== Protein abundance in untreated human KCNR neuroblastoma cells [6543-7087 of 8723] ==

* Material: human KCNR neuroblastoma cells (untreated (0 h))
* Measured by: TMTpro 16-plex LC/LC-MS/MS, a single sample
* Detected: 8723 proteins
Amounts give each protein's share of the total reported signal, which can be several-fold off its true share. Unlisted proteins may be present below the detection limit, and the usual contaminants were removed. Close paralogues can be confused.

gene	name	amount (ppm)
TMEM160	Transmembrane protein 160	8.5
TRAIP	E3 ubiquitin-protein ligase TRAIP	8.5
REPIN1	DNA-binding protein REPIN1	8.5
PKIG	cAMP-dependent protein kinase inhibitor gamma	8.5
ZNF35	Zinc finger protein 35	8.5
Q9P1D2	PRO2472	8.5
AKR1C2	Aldo-keto reductase family 1 member C2	8.5
ETAA1	Ewing's tumor-associated antigen 1	8.5
NAXD	ATP-dependent (S)-NAD(P)H-hydrate dehydratase	8.5
PPP1R13L	RelA-associated inhibitor	8.5
TAB2	TGF-beta-activated kinase 1 and MAP3K7-binding protein 2	8.5
SIRT6	NAD-dependent protein deacylase sirtuin-6	8.5
EPB41L3	Band 4.1-like protein 3	8.5
BCL11B	B-cell lymphoma/leukemia 11B	8.5
SLC25A14	Brain mitochondrial carrier protein 1	8.5
OTULIN	Ubiquitin thioesterase otulin	8.5
NDUFB1	NADH dehydrogenase [ubiquinone] 1 beta subcomplex subunit 1	8.5
CYBC1	Cytochrome b-245 chaperone 1	8.4
ZNF384	Zinc finger protein 384	8.4
DYRK2	Dual specificity tyrosine-phosphorylation-regulated kinase 2	8.4
NFKBIL1	NF-kappa-B inhibitor-like protein 1	8.4
AMT	Aminomethyltransferase, mitochondrial	8.4
SORT1	Sortilin	8.4
HELZ2	3'-5' exoribonuclease HELZ2	8.4
ATP6V1G2	V-type proton ATPase subunit G 2	8.4
ORC6	Origin recognition complex subunit 6	8.4
NUDT19	Acyl-coenzyme A diphosphatase NUDT19	8.4
PARP10	Protein mono-ADP-ribosyltransferase PARP10	8.4
RNF145	RING finger protein 145	8.4
MTHFS	5-formyltetrahydrofolate cyclo-ligase	8.4
TOR3A	Torsin-3A	8.4
NAPRT	Nicotinate phosphoribosyltransferase	8.4
FLJ10769	NAD(P)HX dehydratase	8.4
ELAPOR2	Endosome/lysosome-associated apoptosis and autophagy regulator family member 2	8.4
NAV3	Neuron navigator 3	8.4
MED20	Mediator of RNA polymerase II transcription subunit 20	8.4
COPS6	COP9 signalosome complex subunit 6	8.4
DDR2	Discoidin domain-containing receptor 2	8.4
CACHD1	VWFA and cache domain-containing protein 1	8.3
ENPP4	Bis(5'-adenosyl)-triphosphatase ENPP4	8.3
ALKBH1	Nucleic acid dioxygenase ALKBH1	8.3
GEN1	Flap endonuclease GEN homolog 1	8.3
JADE1	Protein Jade-1	8.3
HMMR	Hyaluronan mediated motility receptor	8.3
RFX7	DNA-binding protein RFX7	8.3
EXO1	Exonuclease 1	8.3
ZNF646	Zinc finger protein 646	8.3
AMIGO1	Amphoterin-induced protein 1	8.3
SELENOK	Selenoprotein K	8.3
C11orf54	Ester hydrolase C11orf54	8.3
CHID1	Chitinase domain-containing protein 1	8.3
INPP1	Inositol polyphosphate 1-phosphatase	8.3
NARS2	Asparaginyl-tRNA synthetase	8.3
REEP1	Receptor expression-enhancing protein 1	8.3
OSGEP	tRNA N6-adenosine threonylcarbamoyltransferase	8.3
MED24	Mediator of RNA polymerase II transcription subunit 24	8.3
KANSL3	KAT8 regulatory NSL complex subunit 3	8.3
CDK8	Cyclin-dependent kinase 8	8.3
NBR1	Next to BRCA1 gene 1 protein	8.3
PMM1	Phosphomannomutase 1	8.3
RFX3	Transcription factor RFX3	8.3
FGD1	FYVE, RhoGEF and PH domain-containing protein 1	8.3
POFUT2	GDP-fucose protein O-fucosyltransferase 2	8.2
KLHL20	Kelch-like protein 20	8.2
EBP	3-beta-hydroxysteroid-Delta(8),Delta(7)-isomerase	8.2
MTARC1	Mitochondrial amidoxime-reducing component 1	8.2
CFAP410	Cilia- and flagella-associated protein 410	8.2
RXRA	Retinoic acid receptor RXR-alpha	8.2
FAM111B	Serine protease FAM111B	8.2
EFHC1	EF-hand domain-containing protein 1	8.2
PDP2	[Pyruvate dehydrogenase [acetyl-transferring]]-phosphatase 2, mitochondrial	8.2
LDLR	Low-density lipoprotein receptor	8.2
HYI	Putative hydroxypyruvate isomerase	8.2
BAHD1	Bromo adjacent homology domain-containing 1 protein	8.2
SIX6	Homeobox protein SIX6	8.2
BRCA2	Breast cancer type 2 susceptibility protein	8.2
RHOBTB3	Rho-related BTB domain-containing protein 3	8.2
UACA	Uveal autoantigen with coiled-coil domains and ankyrin repeats	8.2
CHKB	Choline/ethanolamine kinase	8.2
DCAF16	DDB1- and CUL4-associated factor 16	8.2
PLXNC1	Plexin-C1	8.2
MLST8	Target of rapamycin complex subunit LST8	8.2
C3	Complement C3	8.1
TMEM165	Putative divalent cation/proton antiporter TMEM165	8.1
NLGN4X	Neuroligin-4, X-linked	8.1
ANGEL2	Protein angel homolog 2	8.1
SDC1	Syndecan-1	8.1
RASA3	Ras GTPase-activating protein 3	8.1
MSANTD4	Myb/SANT-like DNA-binding domain-containing protein 4	8.1
ATG101	Autophagy-related protein 101	8.1
TMEM223	Transmembrane protein 223	8.1
CBARP	Voltage-dependent calcium channel beta subunit-associated regulatory protein	8.1
TXNRD2	Thioredoxin reductase 2, mitochondrial	8.1
TMEM68	DGAT1/2-independent enzyme synthesizing storage lipids	8.1
UEVLD	Ubiquitin-conjugating enzyme E2 variant 3	8.1
NEMP1	Nuclear envelope integral membrane protein 1	8.1
FCHSD1	F-BAR and double SH3 domains protein 1	8.1
JRKL	Jerky protein homolog-like	8.1
UNC5B	Netrin receptor UNC5B	8.1
C9orf78	Splicing factor C9orf78	8
CDKN2C	Cyclin-dependent kinase 4 inhibitor C	8
GLT8D1	Glycosyltransferase 8 domain-containing protein 1	8
PROX2	Prospero homeobox protein 2	8
FNDC3B	Fibronectin type III domain-containing protein 3B	8
FOXRED2	FAD-dependent oxidoreductase domain-containing protein 2	8
ZFPM1	Zinc finger protein ZFPM1	8
TES	Testin	8
ANKS6	Ankyrin repeat and SAM domain-containing protein 6	8
QPCTL	Glutaminyl-peptide cyclotransferase-like protein	8
GFRA2	GDNF family receptor alpha-2	8
KHNYN	Protein KHNYN	8
GREB1	Protein GREB1	8
M6PR	Cation-dependent mannose-6-phosphate receptor	8
CENPQ	Centromere protein Q	8
PARS2	Probable proline--tRNA ligase, mitochondrial	8
CYLD	Ubiquitin carboxyl-terminal hydrolase CYLD	8
KAT5	Histone acetyltransferase KAT5	8
FBRS	Probable fibrosin-1	8
OXCT2	Succinyl-CoA:3-ketoacid coenzyme A transferase 2, mitochondrial	8
YRDC	Threonylcarbamoyl-AMP synthase	8
SECISBP2	Selenocysteine insertion sequence-binding protein 2	8
PTPRS	Receptor-type tyrosine-protein phosphatase S	8
SFMBT2	Scm-like with four MBT domains protein 2	8
MTRES1	Mitochondrial transcription rescue factor 1	8
GOSR2	Golgi SNAP receptor complex member 2	8
CUL9	Cullin-9	7.9
RANBP10	Ran-binding protein 10	7.9
MED29	Mediator of RNA polymerase II transcription subunit 29	7.9
TIMM23	Mitochondrial import inner membrane translocase subunit Tim23	7.9
MRFAP1	MORF4 family-associated protein 1	7.9
UBTD2	Ubiquitin domain-containing protein 2	7.9
JAK3	Tyrosine-protein kinase JAK3	7.9
PHACTR1	Phosphatase and actin regulator 1	7.9
KIAA0323	KIAA0323, isoform CRA_a	7.9
SCN3A	Sodium channel protein type 3 subunit alpha	7.9
IGLON5	IgLON family member 5	7.9
POMT2	Protein O-mannosyl-transferase 2	7.9
CEP162	Centrosomal protein of 162 kDa	7.9
DIRAS2	GTP-binding protein Di-Ras2	7.9
ARHGAP45	Rho GTPase-activating protein 45	7.9
TNC	Tenascin	7.9
VASN	Vasorin	7.9
FBXW8	F-box/WD repeat-containing protein 8	7.9
C1D	Nuclear nucleic acid-binding protein C1D	7.9
NBEAL2	Neurobeachin-like protein 2	7.9
ALPG	Alkaline phosphatase, germ cell type	7.8
FAM32A	Protein FAM32A	7.8
COCH	Cochlin	7.8
CASP2	Caspase-2	7.8
SGF29	SAGA-associated factor 29	7.8
USP33	Ubiquitin carboxyl-terminal hydrolase 33	7.8
CDK10	Cyclin-dependent kinase 10	7.8
CD99	CD99 antigen	7.8
ZFHX4	Zinc finger homeobox protein 4	7.8
LAMA5	Laminin subunit alpha-5	7.8
AFG1L	AFG1-like ATPase	7.8
PTCD2	Pentatricopeptide repeat-containing protein 2, mitochondrial	7.8
SLC25A46	Mitochondrial outer membrane protein SLC25A46	7.8
POMT1	Protein O-mannosyl-transferase 1	7.8
DERPC	Decreased expression in renal and prostate cancer protein	7.8
ARL16	ADP-ribosylation factor-like protein 16	7.8
FBP1	Fructose-1,6-bisphosphatase 1	7.8
CCDC77	Coiled-coil domain-containing protein 77	7.8
PRKAB1	5'-AMP-activated protein kinase subunit beta-1	7.8
DNAJB12	DnaJ homolog subfamily B member 12	7.8
FASTKD1	FAST kinase domain-containing protein 1, mitochondrial	7.8
SORCS3	VPS10 domain-containing receptor SorCS3	7.8
MOCS3	Adenylyltransferase and sulfurtransferase MOCS3	7.8
ZBED1	E3 SUMO-protein ligase ZBED1	7.8
CXXC5	CXXC-type zinc finger protein 5	7.8
CERK	Ceramide kinase	7.8
BIN3	Bridging integrator 3	7.8
ZNF397	Zinc finger protein 397	7.8
ACTR10	Actin-related protein 10	7.8
BCL11A	BCL11 transcription factor A	7.8
FBXW2	F-box/WD repeat-containing protein 2	7.7
RGS10	Regulator of G-protein signaling 10	7.7
TUBGCP5	Gamma-tubulin complex component 5	7.7
TSPYL5	Testis-specific Y-encoded-like protein 5	7.7
MTERF4	Transcription termination factor 4, mitochondrial	7.7
VWA5B2	von Willebrand factor A domain-containing protein 5B2	7.7
PHLDA3	Pleckstrin homology-like domain family A member 3	7.7
ATXN1	Ataxin-1	7.7
PFKFB3	6-phosphofructo-2-kinase/fructose-2,6-bisphosphatase 3	7.7
STXBP5L	Syntaxin-binding protein 5-like	7.7
B4DI95	cDNA FLJ52955, moderately similar to Homo sapiens solute carrier family 25 (mitochondrial carrier	7.7
FAM234A	Protein FAM234A	7.7
CNPY4	Protein canopy homolog 4	7.7
CEP63	Centrosomal protein of 63 kDa	7.7
EPHA6	Ephrin type-A receptor 6	7.7
Q59HE8	SEC14-like protein 1	7.7
USP20	Ubiquitin carboxyl-terminal hydrolase 20	7.7
PIAS3	E3 SUMO-protein ligase PIAS3	7.7
MMP15	Matrix metalloproteinase-15	7.7
SLC26A11	Sodium-independent sulfate anion transporter	7.7
RASSF2	Ras association domain-containing protein 2	7.7
ZNF77	Zinc finger protein 77	7.7
ZNF358	Zinc finger protein 358	7.7
CHST10	Carbohydrate sulfotransferase 10	7.7
SLC25A23	Mitochondrial adenyl nucleotide antiporter SLC25A23	7.7
LARP6	La-related protein 6	7.7
ATG4C	Cysteine protease ATG4C	7.7
CDC45	Cell division control protein 45 homolog	7.7
PPM1F	Protein phosphatase 1F	7.7
PEDS1	Plasmanylethanolamine desaturase 1	7.7
CLMN	Calmin	7.7
ZKSCAN1_99621129_200aa		7.7
DDRGK1	DDRGK domain-containing protein 1	7.7
FUCA1	Tissue alpha-L-fucosidase	7.6
B4DNH3	cDNA FLJ57404, highly similar to Prolyl 3-hydroxylase 3	7.6
HAUS7	HAUS augmin-like complex subunit 7	7.6
ATG9A	Autophagy-related protein 9A	7.6
STARD9	StAR-related lipid transfer protein 9	7.6
PARG	Poly(ADP-ribose) glycohydrolase	7.6
TP53RK	EKC/KEOPS complex subunit TP53RK	7.6
NEIL3	Endonuclease 8-like 3	7.6
GPATCH2L	G patch domain-containing protein 2-like	7.6
SPNS1	Protein spinster homolog 1	7.6
FAM193B	Protein FAM193B	7.6
TICRR	Treslin	7.6
SLC16A7	Monocarboxylate transporter 2	7.6
TRIM36	E3 ubiquitin-protein ligase TRIM36	7.6
DAPK1	Death-associated protein kinase 1	7.6
KLHDC10	Kelch domain-containing protein 10	7.6
ZNF518B	Zinc finger protein 518B	7.6
USPL1	SUMO-specific isopeptidase USPL1	7.6
CHSY1	Chondroitin sulfate synthase 1	7.6
CDCA5	Sororin	7.6
POC1B	POC1 centriolar protein homolog B	7.6
LRRC49	Leucine-rich repeat-containing protein 49	7.6
CPEB3	Cytoplasmic polyadenylation element-binding protein 3	7.6
TTC8	Tetratricopeptide repeat protein 8	7.6
PGS1	CDP-diacylglycerol--glycerol-3-phosphate 3-phosphatidyltransferase, mitochondrial	7.6
GNPTAB	N-acetylglucosamine-1-phosphotransferase subunits alpha/beta	7.5
CMTR2	Cap-specific mRNA (nucleoside-2'-O-)-methyltransferase 2	7.5
COL3A1	Collagen alpha-1(III) chain	7.5
FAM177A1	Protein FAM177A1	7.5
RBFA	Putative ribosome-binding factor A, mitochondrial	7.5
QTRT1	Queuine tRNA-ribosyltransferase catalytic subunit 1	7.5
TINF2	TERF1-interacting nuclear factor 2	7.5
PPP1R14B	Protein phosphatase 1, regulatory (Inhibitor) subunit 14B, isoform CRA_a	7.5
PTPRF	Receptor-type tyrosine-protein phosphatase F	7.5
SEC14L1	SEC14-like protein 1	7.5
OBI1	ORC ubiquitin ligase 1	7.5
PIGG	GPI ethanolamine phosphate transferase 2, catalytic subunit	7.5
TOX2	TOX high mobility group box family member 2	7.5
GLIPR2	Golgi-associated plant pathogenesis-related protein 1	7.5
ZNF423	Zinc finger protein 423	7.5
CELSR2	Cadherin EGF LAG seven-pass G-type receptor 2	7.5
RMND1	Required for meiotic nuclear division protein 1 homolog	7.5
BEND4	BEN domain-containing protein 4	7.5
UPF3A	Regulator of nonsense transcripts 3A	7.5
GLA	Alpha-galactosidase A	7.5
SOBP	Sine oculis-binding protein homolog	7.5
SLC4A3	Anion exchange protein 3	7.5
KMT5B	Histone-lysine N-methyltransferase KMT5B	7.5
TMEM177	Transmembrane protein 177	7.5
SSBP3	Single-stranded DNA-binding protein 3	7.5
TCTN2	Tectonic-2	7.5
SIRT5	NAD-dependent protein deacylase sirtuin-5, mitochondrial	7.5
PDF	Peptide deformylase, mitochondrial	7.5
RBM7	RNA-binding protein 7	7.4
FCHSD2	F-BAR and double SH3 domains protein 2	7.4
GOLPH3L	Golgi phosphoprotein 3-like	7.4
CDK2AP1	Cyclin-dependent kinase 2-associated protein 1	7.4
SENP2	Sentrin-specific protease 2	7.4
B4DPM5	cDNA FLJ52960, highly similar to Homo sapiens selenocysteine lyase (SCLY), mRNA	7.4
PBX2	Pre-B-cell leukemia transcription factor 2	7.4
NKAP	NF-kappa-B-activating protein	7.4
GABRB3	Gamma-aminobutyric acid receptor subunit beta-3	7.4
POLL	DNA polymerase lambda	7.4
RIMS4	Regulating synaptic membrane exocytosis protein 4	7.4
SFXN5	Sideroflexin-5	7.4
ABHD6	Monoacylglycerol lipase ABHD6	7.4
OFD1	Centriole and centriolar satellite protein OFD1	7.4
FAIM	Fas apoptotic inhibitory molecule 1	7.4
CCDC138	Coiled-coil domain-containing protein 138	7.4
CTNNAL1	Alpha-catulin	7.4
PARD6A	Partitioning defective 6 homolog alpha	7.4
RASAL3	RAS protein activator like-3	7.4
PRKD2	Serine/threonine-protein kinase D2	7.4
ULK1	Serine/threonine-protein kinase ULK1	7.4
ZSWIM3	Zinc finger SWIM domain-containing protein 3	7.4
TMUB2	Transmembrane and ubiquitin-like domain-containing protein 2	7.4
NDST3	Bifunctional heparan sulfate N-deacetylase/N-sulfotransferase 3	7.4
CANT1	Soluble calcium-activated nucleotidase 1	7.3
MZT2B	Mitotic-spindle organizing protein 2B	7.3
SNX16	Sorting nexin-16	7.3
B4E0A1	Toll-like receptor 9	7.3
CLASRP	CLK4-associating serine/arginine rich protein	7.3
RAD54B	DNA repair and recombination protein RAD54B	7.3
COX16	Cytochrome c oxidase assembly protein COX16 homolog, mitochondrial	7.3
MRM2	rRNA methyltransferase 2, mitochondrial	7.3
RAP1GAP	Rap1 GTPase-activating protein 1	7.3
TSNAXIP1	Translin-associated factor X-interacting protein 1	7.3
ZNF652	Zinc finger protein 652	7.3
ARHGAP31	Rho GTPase-activating protein 31	7.3
XRCC3	DNA repair protein XRCC3	7.3
ZNF3	Zinc finger protein 3	7.3
SLITRK6	SLIT and NTRK-like protein 6	7.3
ARF6	ADP-ribosylation factor 6	7.3
ZDHHC13	Palmitoyltransferase ZDHHC13	7.3
OXR1	Oxidation resistance protein 1	7.3
ATCAY	Caytaxin	7.3
MYZAP	Myocardial zonula adherens protein	7.3
CNOT7	CCR4-NOT transcription complex subunit 7	7.3
SUMF2	Inactive C-alpha-formylglycine-generating enzyme 2	7.3
DOK1	Docking protein 1	7.3
ZRANB3	DNA annealing helicase and endonuclease ZRANB3	7.3
NUBP2	Cytosolic Fe-S cluster assembly factor NUBP2	7.3
PXN	Paxillin	7.3
HAGHL	Hydroxyacylglutathione hydrolase-like protein	7.3
Q9P0H6	AD-012 protein	7.3
PLD2	Phospholipase D2	7.3
CYB561	Transmembrane ascorbate-dependent reductase CYB561	7.2
TBC1D25	TBC1 domain family member 25	7.2
TTI2	TELO2-interacting protein 2	7.2
ROGDI	Protein rogdi homolog	7.2
FADS1	Acyl-CoA (8-3)-desaturase	7.2
WDR25	WD repeat-containing protein 25	7.2
SUCO	SUN domain-containing ossification factor	7.2
FAM221A	Protein FAM221A	7.2
C2orf76	UPF0538 protein C2orf76	7.2
ZNG1B	Zinc-regulated GTPase metalloprotein activator 1B	7.2
KANSL2	KAT8 regulatory NSL complex subunit 2	7.2
PARVB	Beta-parvin	7.2
GGCX	Vitamin K-dependent gamma-carboxylase	7.2
CDKN1B	Cyclin-dependent kinase inhibitor 1B	7.2
DHRS7B	Dehydrogenase/reductase SDR family member 7B	7.2
LIN28B	Protein lin-28 homolog B	7.2
STX8	Syntaxin-8	7.2
PLEKHA7	Pleckstrin homology domain-containing family A member 7	7.2
MEF2A	Myocyte-specific enhancer factor 2A	7.2
JUN	Transcription factor Jun	7.2
PCLO	Protein piccolo	7.2
LZTR1	Leucine-zipper-like transcriptional regulator 1	7.2
PANK1	Pantothenate kinase 1	7.2
DMWD	Dystrophia myotonica WD repeat-containing protein	7.2
EPHB2	Ephrin type-B receptor 2	7.2
ZNF410	Zinc finger protein 410	7.1
B4DSA7	cDNA FLJ60847, highly similar to Homo sapiens denticleless homolog (DTL), mRNA	7.1
ZNF398	Zinc finger protein 398	7.1
ZNF845	Zinc finger protein 845	7.1
PKD2	Polycystin-2	7.1
TRIM11	E3 ubiquitin-protein ligase TRIM11	7.1
ZBTB17	Zinc finger and BTB domain-containing protein 17	7.1
MAP3K1	Mitogen-activated protein kinase kinase kinase 1	7.1
LOC392742	Similar to Piccolo protein (Aczonin)	7.1
NRXN1	Neurexin-1	7.1
FAM241B	Protein FAM241B	7.1
FHIP2B	FHF complex subunit HOOK-interacting protein 2B	7.1
MLLT6	Protein AF-17	7.1
SLC30A3	Probable proton-coupled zinc antiporter SLC30A3	7.1
HMGCL	Hydroxymethylglutaryl-CoA lyase, mitochondrial	7.1
USP40	Ubiquitin carboxyl-terminal hydrolase 40	7.1
VPS41	Vacuolar protein sorting-associated protein 41 homolog	7.1
ERCC1	DNA excision repair protein ERCC-1	7.1
STK25	Serine/threonine-protein kinase 25	7.1
FOSL2	Fos-related antigen 2	7.1
NDRG1	Protein NDRG1	7.1
USP38	Ubiquitin carboxyl-terminal hydrolase 38	7.1
METAP1D	Methionine aminopeptidase 1D, mitochondrial	7.1
GID8	Glucose-induced degradation protein 8 homolog	7.1
DCAF4	DDB1- and CUL4-associated factor 4	7.1
TUBE1	Tubulin epsilon chain	7.1
DKFZp667F1810	Uncharacterized protein DKFZp667F1810	7.1
NCKIPSD	NCK-interacting protein with SH3 domain	7.1
FPGT	Fucose-1-phosphate guanylyltransferase	7.1
RNF31	E3 ubiquitin-protein ligase RNF31	7
TWIST1	Twist-related protein 1	7
GRB10	Growth factor receptor-bound protein 10	7
PAK5	Serine/threonine-protein kinase PAK 5	7
APLF	Aprataxin and PNK-like factor	7
MARCHF11	E3 ubiquitin-protein ligase MARCHF11	7
RABIF	Guanine nucleotide exchange factor MSS4	7
ZNF649	Zinc finger protein 649	7
BORCS6	BLOC-1-related complex subunit 6	7
KCTD5	BTB/POZ domain-containing protein KCTD5	7
ZNF286B	Putative zinc finger protein 286B	7
URGCP	Up-regulator of cell proliferation	7
ATG4B	Cysteine protease ATG4B	7
ZNF580	Zinc finger protein 580	7
BCL9L	B-cell CLL/lymphoma 9-like protein	7
CALCB	Calcitonin gene-related peptide 2	7
CLYBL	Citramalyl-CoA lyase, mitochondrial	7
AMBRA1	Activating molecule in BECN1-regulated autophagy protein 1	7
OSBPL2	Oxysterol-binding protein-related protein 2	7
SNX29	Sorting nexin-29	7
DCAF6	DDB1- and CUL4-associated factor 6	7
GMEB2	Glucocorticoid modulatory element-binding protein 2	7
FLRT2	Leucine-rich repeat transmembrane protein FLRT2	7
NAGA	Alpha-N-acetylgalactosaminidase	7
FEM1B	Protein fem-1 homolog B	7
DEPDC1	DEP domain-containing protein 1A	7
SYVN1	E3 ubiquitin-protein ligase synoviolin	7
PHLDA1	Pleckstrin homology-like domain family A member 1	7
CYP2U1	Cytochrome P450 2U1	6.9
FBRSL1	Fibrosin-1-like protein	6.9
ZNF557	Zinc finger protein 557	6.9
HPS5	BLOC-2 complex member HPS5	6.9
BTN3A1	Butyrophilin subfamily 3 member A1	6.9
BACC1	BPTF-associated chromatin complex component 1	6.9
MIB2	E3 ubiquitin-protein ligase MIB2	6.9
PECR	Peroxisomal trans-2-enoyl-CoA reductase	6.9
ZNF606	Zinc finger protein 606	6.9
UTY	Histone demethylase UTY	6.9
MDM1	Nuclear protein MDM1	6.9
MAPKAP1	Target of rapamycin complex 2 subunit MAPKAP1	6.9
SUPT20H	Transcription factor SPT20 homolog	6.9
DNAAF2	Protein kintoun	6.9
CCNT2	Cyclin-T2	6.9
ZHX3	Zinc fingers and homeoboxes protein 3	6.9
MIF4GD_73266275_144aa		6.9
CCDC92	Coiled-coil domain-containing protein 92	6.9
KDSR	3-ketodihydrosphingosine reductase	6.9
TSPYL4	Testis-specific Y-encoded-like protein 4	6.9
B4DTE0	cDNA FLJ57587, highly similar to Synapsin-3	6.9
SH2B2	SH2B adapter protein 2	6.9
ARHGAP32	Rho GTPase-activating protein 32	6.9
ARHGAP11A	Rho GTPase-activating protein 11A	6.9
EEF1AKMT4	EEF1A lysine methyltransferase 4	6.9
SNAPC4	snRNA-activating protein complex subunit 4	6.9
Q6ZNQ5	DNA helicase	6.9
SNRK	SNF-related serine/threonine-protein kinase	6.9
ZNF277	Zinc finger protein 277	6.9
TLL2	Tolloid-like protein 2	6.8
PALM3	Paralemmin-3	6.8
LRCH1	Leucine-rich repeat and calponin homology domain-containing protein 1	6.8
GPRASP1	G-protein coupled receptor-associated sorting protein 1	6.8
ZNF275	Zinc finger protein 275	6.8
PDE3A	cGMP-inhibited 3',5'-cyclic phosphodiesterase 3A	6.8
RAP2B	Ras-related protein Rap-2b	6.8
MALSU1	Mitochondrial assembly of ribosomal large subunit protein 1	6.8
MED27	Mediator of RNA polymerase II transcription subunit 27	6.8
SH2B1	SH2B adapter protein 1	6.8
SETBP1	SET-binding protein	6.8
ZCCHC17	Zinc finger CCHC domain-containing protein 17	6.8
GRN	Progranulin	6.8
AEBP2	Zinc finger protein AEBP2	6.8
FIRRM	FIGNL1-interacting regulator of recombination and mitosis	6.8
B3KR51	cDNA FLJ33692 fis, clone BRAWH2003000	6.8
ARSB	Arylsulfatase B	6.8
NOTCH3	Neurogenic locus notch homolog protein 3	6.8
ING4	Inhibitor of growth protein 4	6.8
LAYN	Layilin	6.8
CXXC4	CXXC-type zinc finger protein 4	6.8
NUBPL	Iron-sulfur cluster transfer protein NUBPL	6.8
MBD4	Methyl-CpG-binding domain protein 4	6.8
KIFC3	Kinesin-like protein KIFC3	6.8
TGS1	Trimethylguanosine synthase	6.8
COLGALT2	Procollagen galactosyltransferase 2	6.7
SLC19A1	Reduced folate transporter	6.7
CDC26	Anaphase-promoting complex subunit CDC26	6.7
MED13L	Mediator of RNA polymerase II transcription subunit 13-like	6.7
GOLGA1	Golgin subfamily A member 1	6.7
ADAT3	Probable inactive tRNA-specific adenosine deaminase-like protein 3	6.7
CKS1B	Cyclin-dependent kinases regulatory subunit 1	6.7
CENPU	Centromere protein U	6.7
CACNA1B	Voltage-dependent N-type calcium channel subunit alpha-1B	6.7
LMTK3	Serine/threonine-protein kinase LMTK3	6.7
ZFX	Zinc finger X-chromosomal protein	6.7
SLC44A1	Choline transporter-like protein 1	6.7
FRAT2	GSK-3-binding protein FRAT2	6.7
KLHL25	Kelch-like protein 25	6.7
EXOG	Nuclease EXOG, mitochondrial	6.7
MYCBP	c-Myc-binding protein	6.7
NPDC1	Neural proliferation differentiation and control protein 1	6.7
MANEA	Glycoprotein endo-alpha-1,2-mannosidase	6.7
RAD17	Cell cycle checkpoint protein RAD17	6.7
RAB11FIP5	Rab11 family-interacting protein 5	6.7
PCDH17	Protocadherin-17	6.7
FAM3A	Protein FAM3A	6.7
SP2	Transcription factor Sp2	6.7
NFKB1	Nuclear factor NF-kappa-B p105 subunit	6.7
RPE	Ribulose-phosphate 3-epimerase	6.7
ATN1	Atrophin-1	6.7
NXT1	NTF2-related export protein 1	6.7
BANP	Protein BANP	6.7
GDAP2	Ganglioside-induced differentiation-associated protein 2	6.7
ELMO2	Engulfment and cell motility protein 2	6.6
PCNX3	Pecanex-like protein 3	6.6
REPS2	RalBP1-associated Eps domain-containing protein 2	6.6
SELENOW	Selenoprotein W	6.6
SENP3	Sentrin-specific protease 3	6.6
NEDD4	E3 ubiquitin-protein ligase NEDD4	6.6
COQ7	NADPH-dependent 3-demethoxyubiquinone 3-hydroxylase, mitochondrial	6.6
QSOX2	Sulfhydryl oxidase 2	6.6
PLEKHD1	Pleckstrin homology domain-containing family D member 1	6.6
WDR45	WD repeat domain phosphoinositide-interacting protein 4	6.6
CHPT1_102091507_450aa		6.6
MTMR10	Myotubularin-related protein 10	6.6
ETFDH	Electron transfer flavoprotein-ubiquinone oxidoreductase, mitochondrial	6.6
TULP4	Tubby-related protein 4	6.6
DNAJC15	DnaJ homolog subfamily C member 15	6.6
PCDHGC4	Protocadherin gamma-C4	6.6
TAF11	Transcription initiation factor TFIID subunit 11	6.6
ARHGAP36	Rho GTPase-activating protein 36	6.6
NUDT8	Mitochondrial coenzyme A diphosphatase NUDT8	6.6
SHF	SH2 domain-containing adapter protein F	6.6
GNB1L	Guanine nucleotide-binding protein subunit beta-like protein 1	6.6
C1orf52	UPF0690 protein C1orf52	6.6
IFT122	Intraflagellar transport protein 122 homolog	6.6
CHIC2	Cysteine-rich hydrophobic domain-containing protein 2	6.6
HAND1	Heart- and neural crest derivatives-expressed protein 1	6.6
SLC7A14	Solute carrier family 7 member 14	6.6
B4GAT1	Beta-1,4-glucuronyltransferase 1	6.6
B4DYR8	cDNA FLJ56473, highly similar to Zinc finger and BTB domain-containing protein 38	6.5
SCNM1	Sodium channel modifier 1	6.5
EFR3B	Protein EFR3 homolog B	6.5
SETD5	Histone-lysine N-methyltransferase SETD5	6.5
RTKN2	Rhotekin-2	6.5
SREBF2	Sterol regulatory element-binding protein 2	6.5
VPS54	Vacuolar protein sorting-associated protein 54	6.5
XYLT1	Xylosyltransferase 1	6.5
PCDHA11	Protocadherin alpha-11	6.5
IFT20	Intraflagellar transport protein 20 homolog	6.5
GATD1	Glutamine amidotransferase-like class 1 domain-containing protein 1	6.5
ANKRD39	Ankyrin repeat domain-containing protein 39	6.5
KIAA1217	Sickle tail protein homolog	6.5
ANO10	Anoctamin-10	6.5
NUBP1	Cytosolic Fe-S cluster assembly factor NUBP1	6.5
CDC20	Cell division cycle protein 20 homolog	6.5
RIPK1	Receptor-interacting serine/threonine-protein kinase 1	6.5
NEK3	Serine/threonine-protein kinase Nek3	6.5
SENP7	Sentrin-specific protease 7	6.5
TIGD5	Tigger transposable element-derived protein 5	6.5
DHRS4	Dehydrogenase/reductase SDR family member 4	6.5
USH2A	Usherin	6.5
NEBL	Nebulette	6.5
PIP4K2C	Phosphatidylinositol 5-phosphate 4-kinase type-2 gamma	6.5
FBXO45	F-box/SPRY domain-containing protein 1	6.4
RASSF8	Ras association domain-containing protein 8	6.4
ACSS1	Acetyl-coenzyme A synthetase 2-like, mitochondrial	6.4
KLHL22	Kelch-like protein 22	6.4
CSNK1G2	Casein kinase I isoform gamma-2	6.4
WASHC3	WASH complex subunit 3	6.4
NSMAF	Protein FAN	6.4
GALNT16	Polypeptide N-acetylgalactosaminyltransferase 16	6.4
LONRF2	LON peptidase N-terminal domain and RING finger protein 2	6.4
COMMD9	COMM domain-containing protein 9	6.4
BBS4	BBSome complex member BBS4	6.4
MYH7	Myosin-7	6.4
SH3BP5L	SH3 domain-binding protein 5-like	6.4
DCUN1D2	DCN1-like protein 2	6.4
EXOC3L2	Exocyst complex component 3-like protein 2	6.4